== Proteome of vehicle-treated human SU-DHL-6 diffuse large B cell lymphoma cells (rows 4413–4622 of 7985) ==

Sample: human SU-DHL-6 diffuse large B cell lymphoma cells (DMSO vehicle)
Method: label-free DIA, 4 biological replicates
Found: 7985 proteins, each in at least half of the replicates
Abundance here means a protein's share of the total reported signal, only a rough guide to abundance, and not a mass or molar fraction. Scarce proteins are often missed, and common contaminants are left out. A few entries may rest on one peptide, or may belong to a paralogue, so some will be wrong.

4413. GATD1 (Glutamine amidotransferase-like class 1 domain-containing protein 1) — 13 ppm
4414. ATP2C1 (Calcium-transporting ATPase type 2C member 1) — 13 ppm
4415. RAB33A (Ras-related protein Rab-33A) — 13 ppm
4416. ANO6 (Anoctamin-6) — 13 ppm
4417. DNAJC21 (DnaJ homolog subfamily C member 21) — 13 ppm
4418. GGPS1 (Geranylgeranyl pyrophosphate synthase) — 13 ppm
4419. MAP2K7 (Dual specificity mitogen-activated protein kinase kinase 7) — 13 ppm
4420. INTS4 (Integrator complex subunit 4) — 13 ppm
4421. POLR2M (DNA-directed RNA polymerase II subunit GRINL1A) — 13 ppm
4422. PACC1 (Proton-activated chloride channel) — 13 ppm
4423. TXNL4A (Thioredoxin-like protein 4A) — 13 ppm
4424. TOPBP1 (DNA topoisomerase 2-binding protein 1) — 13 ppm
4425. DDX31 (ATP-dependent DNA helicase DDX31) — 13 ppm
4426. DNAJB12 (DnaJ homolog subfamily B member 12) — 13 ppm
4427. SLC66A2 (Solute carrier family 66 member 2) — 13 ppm
4428. SETDB1 (Histone-lysine N-methyltransferase SETDB1) — 13 ppm
4429. RELCH (RAB11-binding protein RELCH) — 13 ppm
4430. BET1L (BET1-like protein) — 13 ppm
4431. SPAG7 (Sperm-associated antigen 7) — 13 ppm
4432. IRF4 (Interferon regulatory factor 4) — 13 ppm
4433. CEP250 (Centrosome-associated protein CEP250) — 13 ppm
4434. QSOX2 (Sulfhydryl oxidase 2) — 13 ppm
4435. MYO5A (Unconventional myosin-Va) — 13 ppm
4436. PARP12 (Protein mono-ADP-ribosyltransferase PARP12) — 13 ppm
4437. CDK5RAP2 (CDK5 regulatory subunit-associated protein 2) — 13 ppm
4438. ETV6 (Transcription factor ETV6) — 13 ppm
4439. KIF14 (Kinesin-like protein KIF14) — 13 ppm
4440. BTBD1 (BTB/POZ domain-containing protein 1) — 13 ppm
4441. FBXO5 (F-box only protein 5) — 13 ppm
4442. MSL1 (Male-specific lethal 1 homolog) — 13 ppm
4443. PRAF2 (PRA1 family protein 2) — 13 ppm
4444. ANKRD44 (Serine/threonine-protein phosphatase 6 regulatory ankyrin repeat subunit B) — 13 ppm
4445. NFYA (Nuclear transcription factor Y subunit alpha) — 13 ppm
4446. QSER1 (Glutamine and serine-rich protein 1) — 13 ppm
4447. RBM12B (RNA-binding protein 12B) — 13 ppm
4448. SUGP1 (SURP and G-patch domain-containing protein 1) — 13 ppm
4449. OBI1 (ORC ubiquitin ligase 1) — 13 ppm
4450. RHOT1 (Mitochondrial Rho GTPase 1) — 13 ppm
4451. TUBGCP5 (Gamma-tubulin complex component 5) — 13 ppm
4452. CMTM6 (CKLF-like MARVEL transmembrane domain-containing protein 6) — 13 ppm
4453. POP4 (Ribonuclease P protein subunit p29) — 13 ppm
4454. HDAC3 (Histone deacetylase 3) — 13 ppm
4455. CD320 (CD320 antigen) — 13 ppm
4456. SLC1A4 (Neutral amino acid transporter A) — 12 ppm
4457. SV2A (Synaptic vesicle glycoprotein 2A) — 12 ppm
4458. CLIP1 (CAP-Gly domain-containing linker protein 1) — 12 ppm
4459. AKR1B10 (Aldo-keto reductase family 1 member B10) — 12 ppm
4460. CENPC (Centromere protein C) — 12 ppm
4461. DIAPH2 (Protein diaphanous homolog 2) — 12 ppm
4462. WAPL (Wings apart-like protein homolog) — 12 ppm
4463. RAB11FIP1 (Rab11 family-interacting protein 1) — 12 ppm
4464. TMEM256 (Transmembrane protein 256) — 12 ppm
4465. HAUS3 (HAUS augmin-like complex subunit 3) — 12 ppm
4466. SUN1 (SUN domain-containing protein 1) — 12 ppm
4467. SENP6 (Sentrin-specific protease 6) — 12 ppm
4468. CTNNA1 (Catenin alpha-1) — 12 ppm
4469. NAT1 (Arylamine N-acetyltransferase 1) — 12 ppm
4470. CREBBP (CREB-binding protein) — 12 ppm
4471. PDK3 ([Pyruvate dehydrogenase (acetyl-transferring)] kinase isozyme 3, mitochondrial) — 12 ppm
4472. ATXN3 (Ataxin-3) — 12 ppm
4473. SLC31A1 (High affinity copper uptake protein 1) — 12 ppm
4474. DNAJB4 (DnaJ homolog subfamily B member 4) — 12 ppm
4475. NDUFAF7 (Protein arginine methyltransferase NDUFAF7, mitochondrial) — 12 ppm
4476. MAP3K4 (Mitogen-activated protein kinase kinase kinase 4) — 12 ppm
4477. NBN (Nibrin) — 12 ppm
4478. MAP4K5 (Mitogen-activated protein kinase kinase kinase kinase 5) — 12 ppm
4479. NUMB (Protein numb homolog) — 12 ppm
4480. FLYWCH1 (FLYWCH-type zinc finger-containing protein 1) — 12 ppm
4481. GET4 (Golgi to ER traffic protein 4 homolog) — 12 ppm
4482. NSUN5 (28S rRNA (cytosine-C(5))-methyltransferase) — 12 ppm
4483. GAA (Lysosomal alpha-glucosidase) — 12 ppm
4484. PRPF39 (Pre-mRNA-processing factor 39) — 12 ppm
4485. WDR48 (WD repeat-containing protein 48) — 12 ppm
4486. GPATCH8 (G patch domain-containing protein 8) — 12 ppm
4487. TTC7A (Tetratricopeptide repeat protein 7A) — 12 ppm
4488. SLC6A6 (Sodium- and chloride-dependent taurine transporter) — 12 ppm
4489. CHLSN (Protein cholesin) — 12 ppm
4490. ERLEC1 (Endoplasmic reticulum lectin 1) — 12 ppm
4491. ANAPC10 (Anaphase-promoting complex subunit 10) — 12 ppm
4492. RTN2 (Reticulon-2) — 12 ppm
4493. TMEM119 (Transmembrane protein 119) — 12 ppm
4494. MT-ND1 (NADH-ubiquinone oxidoreductase chain 1) — 12 ppm
4495. GLTP (Glycolipid transfer protein) — 12 ppm
4496. METTL15 (12S rRNA N(4)-cytidine methyltransferase METTL15) — 12 ppm
4497. ZMYM3 (Zinc finger MYM-type protein 3) — 12 ppm
4498. AP4M1 (AP-4 complex subunit mu-1) — 12 ppm
4499. TGFB1 (Transforming growth factor beta-1 proprotein) — 12 ppm
4500. ATP11A (Phospholipid-transporting ATPase IH) — 12 ppm
4501. ALKBH7 (Alpha-ketoglutarate-dependent dioxygenase alkB homolog 7, mitochondrial) — 12 ppm
4502. REEP3 (Receptor expression-enhancing protein 3) — 12 ppm
4503. PRUNE1 (Exopolyphosphatase PRUNE1) — 12 ppm
4504. LDB1 (LIM domain-binding protein 1) — 12 ppm
4505. PHF14 (PHD finger protein 14) — 12 ppm
4506. COX7A2L (Cytochrome c oxidase subunit 7A2-like, mitochondrial) — 12 ppm
4507. MCUR1 (Mitochondrial calcium uniporter regulator 1) — 12 ppm
4508. COMMD9 (COMM domain-containing protein 9) — 12 ppm
4509. RIOX1 (Ribosomal oxygenase 1) — 12 ppm
4510. EFL1 (Elongation factor-like GTPase 1) — 12 ppm
4511. HSD17B11 (Estradiol 17-beta-dehydrogenase 11) — 12 ppm
4512. DTNB (Dystrobrevin beta) — 12 ppm, seen in 3 of 4
4513. ETFDH (Electron transfer flavoprotein-ubiquinone oxidoreductase, mitochondrial) — 12 ppm
4514. RPS19BP1 (Active regulator of SIRT1) — 12 ppm
4515. PIGK (GPI-anchor transamidase) — 12 ppm
4516. WASL (Actin nucleation-promoting factor WASL) — 12 ppm
4517. PLSCR3 (Phospholipid scramblase 3) — 12 ppm
4518. TM9SF1 (Transmembrane 9 superfamily member 1) — 12 ppm
4519. DNAJC17 (DnaJ homolog subfamily C member 17) — 12 ppm
4520. AKT1 (RAC-alpha serine/threonine-protein kinase) — 12 ppm
4521. TRIM41 (E3 ubiquitin-protein ligase TRIM41) — 12 ppm
4522. DCTN3 (Dynactin subunit 3) — 12 ppm
4523. DCTN5 (Dynactin subunit 5) — 12 ppm
4524. MRPL55 (Large ribosomal subunit protein mL55) — 12 ppm
4525. MTMR9 (Myotubularin-related protein 9) — 12 ppm
4526. GNA11 (Guanine nucleotide-binding protein subunit alpha-11) — 12 ppm
4527. CDKN1A (Cyclin-dependent kinase inhibitor 1) — 12 ppm
4528. TMEM209 (Transmembrane protein 209) — 12 ppm
4529. ALG6 (Dolichyl pyrophosphate Man9GlcNAc2 alpha-1,3-glucosyltransferase) — 12 ppm
4530. OPA3 (Optic atrophy 3 protein) — 12 ppm
4531. CNOT7 (CCR4-NOT transcription complex subunit 7) — 12 ppm
4532. RNF220 (E3 ubiquitin-protein ligase RNF220) — 12 ppm
4533. CUTA (Protein CutA) — 12 ppm
4534. ERCC4 (DNA repair endonuclease XPF) — 12 ppm
4535. ZKSCAN8 (Zinc finger protein with KRAB and SCAN domains 8) — 12 ppm
4536. SETD1A (Histone-lysine N-methyltransferase SETD1A) — 12 ppm
4537. ERC1 (ELKS/Rab6-interacting/CAST family member 1) — 12 ppm
4538. HS1BP3 (HCLS1-binding protein 3) — 12 ppm
4539. USP48 (Ubiquitin carboxyl-terminal hydrolase 48) — 12 ppm
4540. CIT (Citron Rho-interacting kinase) — 12 ppm
4541. ZNF148 (Zinc finger protein 148) — 12 ppm
4542. TRAPPC1 (Trafficking protein particle complex subunit 1) — 12 ppm
4543. MSRA (Mitochondrial peptide methionine sulfoxide reductase) — 12 ppm
4544. HMG20B (SWI/SNF-related matrix-associated actin-dependent regulator of chromatin subfamily E member 1-related) — 12 ppm
4545. MPRIP (Myosin phosphatase Rho-interacting protein) — 12 ppm
4546. CBR3 (Carbonyl reductase [NADPH] 3) — 12 ppm
4547. NDUFA3 (NADH dehydrogenase [ubiquinone] 1 alpha subcomplex subunit 3) — 12 ppm
4548. TBP (TATA-box-binding protein) — 12 ppm
4549. RAP1GAP2 (Rap1 GTPase-activating protein 2) — 12 ppm
4550. GRAMD4 (GRAM domain-containing protein 4) — 12 ppm
4551. SLC37A4 (Glucose-6-phosphate exchanger SLC37A4) — 12 ppm
4552. MEN1 (Menin) — 12 ppm
4553. BCL10 (B-cell lymphoma/leukemia 10) — 12 ppm
4554. ZMYM2 (Zinc finger MYM-type protein 2) — 12 ppm
4555. DYNC1LI2 (Cytoplasmic dynein 1 light intermediate chain 2) — 12 ppm
4556. PDPK1 (3-phosphoinositide-dependent protein kinase 1) — 12 ppm
4557. SLC25A32 (Solute carrier family 25 member 32) — 12 ppm
4558. PHF10 (PHD finger protein 10) — 12 ppm
4559. TRIP11 (Thyroid receptor-interacting protein 11) — 12 ppm
4560. TMED1 (Transmembrane emp24 domain-containing protein 1) — 12 ppm
4561. TIMM13 (Mitochondrial import inner membrane translocase subunit Tim13) — 12 ppm
4562. NKAPD1 (Uncharacterized protein NKAPD1) — 12 ppm
4563. CBX8 (Chromobox protein homolog 8) — 12 ppm
4564. OSBPL1A (Oxysterol-binding protein-related protein 1) — 12 ppm
4565. KBTBD11 (Kelch repeat and BTB domain-containing protein 11) — 12 ppm
4566. DOLPP1 (Dolichyldiphosphatase 1) — 12 ppm
4567. DHRS7B (Dehydrogenase/reductase SDR family member 7B) — 12 ppm
4568. SIN3B (Paired amphipathic helix protein Sin3b) — 12 ppm
4569. LCMT1 (Leucine carboxyl methyltransferase 1) — 12 ppm
4570. RENBP (N-acylglucosamine 2-epimerase) — 12 ppm
4571. SPICE1 (Spindle and centriole-associated protein 1) — 12 ppm
4572. KIF1B (Kinesin-like protein KIF1B) — 12 ppm
4573. MGST3 (Glutathione S-transferase 3, mitochondrial) — 12 ppm
4574. ZNHIT6 (Box C/D snoRNA protein 1) — 12 ppm
4575. ENO2 (Gamma-enolase) — 12 ppm
4576. MTERF1 (Transcription termination factor 1, mitochondrial) — 12 ppm
4577. ELF2 (ETS-related transcription factor Elf-2) — 12 ppm
4578. CHCHD1 (Small ribosomal subunit protein mS37) — 12 ppm
4579. CENPB (Major centromere autoantigen B) — 12 ppm
4580. SELENOT (Thioredoxin reductase-like selenoprotein T) — 12 ppm
4581. CARNMT1 (Carnosine N-methyltransferase) — 12 ppm
4582. CLCN3 (H(+)/Cl(-) exchange transporter 3) — 12 ppm
4583. CIAO2B (Cytosolic iron-sulfur assembly component 2B) — 12 ppm
4584. SATB2 (DNA-binding protein SATB2) — 12 ppm
4585. BRD3 (Bromodomain-containing protein 3) — 12 ppm
4586. CSNK1D (Casein kinase I isoform delta) — 12 ppm
4587. NR3C1 (Glucocorticoid receptor) — 11 ppm
4588. MAFG (Transcription factor MafG) — 11 ppm
4589. PREX1 (Phosphatidylinositol 3,4,5-trisphosphate-dependent Rac exchanger 1 protein) — 11 ppm
4590. STK17B (Serine/threonine-protein kinase 17B) — 11 ppm
4591. ZEB2 (Zinc finger E-box-binding homeobox 2) — 11 ppm
4592. ACOT9 (Acyl-coenzyme A thioesterase 9, mitochondrial) — 11 ppm
4593. INTS10 (Integrator complex subunit 10) — 11 ppm
4594. DSN1 (Kinetochore-associated protein DSN1 homolog) — 11 ppm
4595. ZRSR2 (U2 small nuclear ribonucleoprotein auxiliary factor 35 kDa subunit-related protein 2) — 11 ppm
4596. CCDC93 (Coiled-coil domain-containing protein 93) — 11 ppm
4597. INO80E (INO80 complex subunit E) — 11 ppm
4598. MPV17L2 (Mpv17-like protein 2) — 11 ppm
4599. HTT (Huntingtin) — 11 ppm
4600. BAD (Bcl2-associated agonist of cell death) — 11 ppm
4601. MAD2L2 (Mitotic spindle assembly checkpoint protein MAD2B) — 11 ppm
4602. MLST8 (Target of rapamycin complex subunit LST8) — 11 ppm
4603. CBLL1 (E3 ubiquitin-protein ligase Hakai) — 11 ppm
4604. LIG4 (DNA ligase 4) — 11 ppm
4605. BRPF1 (Peregrin) — 11 ppm
4606. SLC33A1 (Acetyl-coenzyme A transporter 1) — 11 ppm
4607. FBXO45 (F-box/SPRY domain-containing protein 1) — 11 ppm
4608. MIOS (GATOR2 complex protein MIOS) — 11 ppm
4609. PARP16 (Protein mono-ADP-ribosyltransferase PARP16) — 11 ppm
4610. C11orf68 (UPF0696 protein C11orf68) — 11 ppm
4611. CEP78 (Centrosomal protein of 78 kDa) — 11 ppm
4612. METTL2B (tRNA N(3)-cytidine methyltransferase METTL2B) — 11 ppm
4613. SLC44A1 (Choline transporter-like protein 1) — 11 ppm
4614. DNMT3A (DNA (cytosine-5)-methyltransferase 3A) — 11 ppm
4615. TRIM27 (Zinc finger protein RFP) — 11 ppm
4616. MRGBP (MRG/MORF4L-binding protein) — 11 ppm
4617. POM121 (Nuclear envelope pore membrane protein POM 121) — 11 ppm
4618. PMS2 (Mismatch repair endonuclease PMS2) — 11 ppm
4619. TMEM126B (Complex I assembly factor TMEM126B, mitochondrial) — 11 ppm
4620. EMC10 (ER membrane protein complex subunit 10) — 11 ppm
4621. ELMOD2 (ELMO domain-containing protein 2) — 11 ppm
4622. MICU2 (Calcium uptake protein 2, mitochondrial) — 11 ppm